Sphingolipids in the liver of male C57BL/6J mice on a low-fat diet

Livers were freeze-clamped from male C57BL/6J mice fed a control low-fat diet and given vehicle injections. Sphingolipids were measured by targeted LC-MS/MS: sphingoid bases, ceramides, dihydroceramides, hexosyl- and lactosylceramides, sphingomyelins, and 1-deoxysphingolipids. 1-Deoxysphingolipids (written with a single ;O) form when serine palmitoyltransferase uses alanine in place of serine. They lack the C1 hydroxyl group, so they cannot be made into complex sphingolipids.

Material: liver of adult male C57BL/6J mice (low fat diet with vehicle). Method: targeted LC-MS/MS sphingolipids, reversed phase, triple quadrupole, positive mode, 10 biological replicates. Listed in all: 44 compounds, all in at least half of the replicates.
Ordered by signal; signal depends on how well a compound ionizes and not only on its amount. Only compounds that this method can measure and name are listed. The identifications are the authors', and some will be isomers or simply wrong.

rank	name
1	SM 22:0;O2
2	SM 24:0;O2
3	SM 24:1;O2
4	SM 16:0;O2
5	Cer 18:1;O2/22:0
6	Cer 18:1;O2/24:1
7	Cer 18:1;O2/24:0
8	SM 20:0;O2
9	SM 22:1;O2
10	Cer 18:1;O2/22:1
11	Cer 18:1;O2/20:0
12	Cer 18:1;O/20:0
13	HexCer 18:1;O2/22:0
14	Cer 18:1;O/22:1
15	SM 18:0;O2
16	HexCer 18:1;O2/16:0
17	HexCer 18:1;O2/24:1
18	Sphingosine
19	HexCer 18:1;O2/24:0
20	SM 14:0;O2
21	Cer 18:1;O/22:0
22	Cer 18:1;O/24:1
23	Cer 18:1;O2/18:0
24	SM 18:1;O2
25	Cer 18:1;O/24:0
26	Cer 18:1;O/18:0
27	Sphinganine
28	Cer 18:0;O2/22:0
29	LacCer 18:1;O2/16:0
30	Cer 18:0;O2/20:0
31	HexCer 18:1;O2/20:0
32	Cer 18:0;O2/24:1
33	LacCer 18:1;O2/24:1
34	1-Deoxysphinganine
35	LacCer 18:1;O2/24:0
36	Cer 18:0;O2/24:0
37	LacCer 18:1;O2/22:0
38	Cer 18:0;O/22:0
39	Cer 18:0;O2/18:0
40	Cer 18:0;O2/16:0
41	Cer 18:0;O/20:0
42	Cer 18:0;O/23:0
43	Cer 18:0;O/24:0
44	Cer 18:0;O/18:0

Sphingomyelins lead the list, mostly with very-long-chain acyl groups (22:0, 24:0, 24:1) alongside 16:0. The most prominent ceramides carry C22 to C24 chains, matching the liver's reliance on ceramide synthase 2. Signal strength also differs between lipid classes in this kind of targeted assay, so comparisons across classes are approximate.